**TG 15:0_30:0**

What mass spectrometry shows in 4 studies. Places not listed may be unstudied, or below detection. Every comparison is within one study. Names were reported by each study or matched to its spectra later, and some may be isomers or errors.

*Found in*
  blood plasma (Homo sapiens): 1 study
  MCF-7 cells (Homo sapiens): 1 study
  T-47D cells (Homo sapiens): 1 study
  A549 cells (Homo sapiens): 1 study
  bone marrow-derived macrophages (Mus musculus): 1 study

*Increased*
  bone marrow-derived macrophages from male C57BL/6J mice; TLR7 ligand (48 h) vs untreated: quantified only in TLR7 (n=4)
  bone marrow-derived macrophages from male C57BL/6J mice; TLR9 ligand (48 h) vs untreated: quantified only in TLR9 (n=4)
  bone marrow-derived macrophages from male C57BL/6J mice; TLR2 ligand (48 h) vs no ligand, both preloaded with acetylated LDL: 1.7-fold (n=4)
  bone marrow-derived macrophages from male C57BL/6J mice; TLR3 ligand (48 h) vs no ligand, both preloaded with acetylated LDL: 2.9-fold (n=4); this study has 3 more such comparisons
  bone marrow-derived macrophages differentiated in culture from C57BL/6J mice; TLR2 ligand (24 h) vs untreated: 1.8-fold (n=4)
  bone marrow-derived macrophages differentiated in culture from C57BL/6J mice; TLR3 ligand (24 h) vs untreated: 1.5-fold (n=4)
  bone marrow-derived macrophages differentiated in culture from C57BL/6J mice; TLR4 ligand (24 h) vs untreated: 1.7-fold (n=4)
  bone marrow-derived macrophages differentiated in culture from C57BL/6J mice; TLR7 ligand (24 h) vs untreated: 2-fold (n=4); this study has 6 more such comparisons
  bone marrow-derived macrophages from C57BL/6J mice; TLR7 ligand (48 h) vs untreated: quantified only in WT TLR7 (n=4)
  bone marrow-derived macrophages from C57BL/6J mice; TLR9 ligand (48 h) vs untreated: quantified only in WT TLR9 (n=4)
  bone marrow-derived macrophages from C57BL/6J mice, wild-type; TLR4 ligand vs untreated: quantified only in TLR4 (n=4)
  bone marrow-derived macrophages from C57BL/6J mice, IFNAR knockout; TLR4 ligand vs untreated, in IFNAR knockout cells: quantified only in TLR4 (n=4)
  human MCF-7 breast cancer cells; giredestrant plus palbociclib (7 days) vs DMSO: 2-fold (n=4)